**ACM1 (APC/C-CDH1 modulator 1), Saccharomyces cerevisiae**

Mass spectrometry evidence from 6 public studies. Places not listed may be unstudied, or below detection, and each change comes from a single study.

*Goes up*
- wild-type Saccharomyces cerevisiae cells grown in SCD medium | tunicamycin (4 h) vs untreated | quantified only in WT tunicamycin 4 h (n=4)
- clarified lysate of Saccharomyces cerevisiae BY4742 cells from log-phase culture | desiccated and rehydrated soluble fraction vs total lysate | 5.2-fold (n=3)

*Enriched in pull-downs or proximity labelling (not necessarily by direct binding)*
- anti-GFP pull-downs from meiotic Saccharomyces cerevisiae SK1 cells arrested at metaphase I (Cdc20 depleted) 8 h in sporulation medium | Ama1-GFP pull-down vs Esp1-GFP pull-down | 44-fold (n=3)
- anti-GFP pull-downs from meiotic Saccharomyces cerevisiae SK1 cells arrested at metaphase I (Cdc20 depleted) 8 h in sporulation medium | Ama1-GFP pull-down in spo13Δ cells vs Esp1-GFP pull-down | 91-fold (n=3)

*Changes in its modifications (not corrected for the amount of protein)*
- S126 phosphorylation (Q08981): Saccharomyces cerevisiae wild-type cells grown in synthetic dextrose complete medium | nitrogen starvation vs exponential growth, wild type | 2.3-fold lower (n=6)
- S188 phosphorylation (Q08981): W303 Saccharomyces cerevisiae cells synchronized in G1 with alpha factor and released | nocodazole mitotic arrest (90 min) vs early S-phase (30 min) after release from G1 | 1.3-fold higher (n=3)
- S202 phosphorylation (Q08981): Saccharomyces cerevisiae wild-type cells grown in synthetic dextrose complete medium | nitrogen starvation vs exponential growth, wild type | 1.9-fold lower (n=6)
- S31 phosphorylation (Q08981): Saccharomyces cerevisiae BY4741 cells | starvation vs exponential growth | quantified only in Exponential (n=2)
- S37 phosphorylation (Q08981): Saccharomyces cerevisiae wild-type cells grown in synthetic dextrose complete medium | nitrogen starvation vs exponential growth, wild type | 1.7-fold lower (n=6)